Pseudomonas aeruginosa Probable MFS dicarboxylate transporter (PA5530) [Q9HT43]

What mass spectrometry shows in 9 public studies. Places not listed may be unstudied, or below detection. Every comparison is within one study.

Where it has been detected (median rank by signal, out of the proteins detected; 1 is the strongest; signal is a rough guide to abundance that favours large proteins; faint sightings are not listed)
- cultured cells (Pseudomonas aeruginosa with Pseudomonas phage WCHPA-P1)	rank 960 of 3400 (1 study)
- cultured cells (Pseudomonas aeruginosa with Pseudomonas phage phiKZ)	rank 1300 of 3000 (2 studies, 970 to 1700)
- cultured cells	rank 1600 of 3300 (6 studies, 780 to 2000)
- intracellular in epithelial cells (Pseudomonas aeruginosa with Homo sapiens)	rank 2300 of 4200 (1 study)

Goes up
- carbenicillin (4 h) vs untreated 4 h control — Pseudomonas aeruginosa clinical isolate LESB58 grown in cation-adjusted Mueller-Hinton broth — 7.9× (n=4)
- oxaborole-resistant mutant 11 vs wild type — Pseudomonas aeruginosa cultured in LB medium to early stationary phase — quantified only in Mutant 11 (n=4)

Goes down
- hydrogen peroxide (2 h) vs untreated 2 h control — Pseudomonas aeruginosa clinical isolate LESB58 grown in cation-adjusted Mueller-Hinton broth — 13× (n=4)
- 10 µM D3 vs DMSO — Pseudomonas aeruginosa PAO1 cells — 1.8× (n=4)